**Drosophila melanogaster anon-WO0153538.36 – Acetyl-CoA deacylase**

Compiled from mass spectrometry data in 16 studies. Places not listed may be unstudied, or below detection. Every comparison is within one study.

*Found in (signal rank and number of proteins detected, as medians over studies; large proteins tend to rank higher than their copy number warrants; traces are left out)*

- flight muscle  no. 38 of 2200 (1 study)
- head  no. 94 of 5100 (2 studies, 47 to 140)
- testis  no. 110 of 5700 (1 study)
- whole body  no. 100 of 4300 (2 studies, 59 to 140)
- midgut  no. 92 of 1900 (2 studies, 79 to 100)
- prepupa  no. 170 of 6900 (1 study)
- larva  no. 160 of 5100 (2 studies, 140 to 180)
- S2 cells (Drosophila melanogaster with Cricket paralysis virus)  no. 250 of 1400 (1 study)
- S2 cells  no. 260 of 1400 (1 study)
- embryo  no. 350 of 1600 (1 study)

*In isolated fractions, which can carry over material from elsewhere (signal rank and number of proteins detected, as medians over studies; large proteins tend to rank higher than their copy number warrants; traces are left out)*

- brain, mitochondria  no. 49 of 2000 (1 study)
- L2-4 cells, soluble nuclear extract  no. 190 of 3800 (1 study)
- L2-4 cells, chromatin  no. 290 of 3400 (1 study)
- L2-4 cells, membranes  no. 450 of 3900 (1 study)
- L2-4 cells, cytoplasm  no. 730 of 3300 (1 study)
- L2-4 cells, final pellet  no. 940 of 3300 (1 study)

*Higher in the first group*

- fat body of third instar Drosophila melanogaster larvae | POLγ exonuclease-deficient mtDNA mutator vs tamas wild-type control | 2.1x (n=4)
- dissected guts of adult male Drosophila melanogaster | P. entomophila infection (6 h) vs uninfected | 1.9x (n=5)
- dissected guts of adult male Drosophila melanogaster | P. entomophila infection (16 h) vs uninfected | 2.7x (n=5)
- dissected guts of adult female Drosophila melanogaster | P. entomophila infection (16 h) vs uninfected | 2.1x (n=5)

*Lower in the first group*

- indirect flight muscles of adult Drosophila melanogaster | salm knockdown vs wild type | 2.3x (n=2)

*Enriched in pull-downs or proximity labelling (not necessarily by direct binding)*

- nucleic acid affinity pull-downs from lysates of whole Drosophila melanogaster flies | RNA:ISD hybrid vs single-stranded ISD DNA | 69x (n=3)

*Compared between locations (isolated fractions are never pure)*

- Drosophila melanogaster | jump muscle vs flight muscle | 3.3x lower (n=2)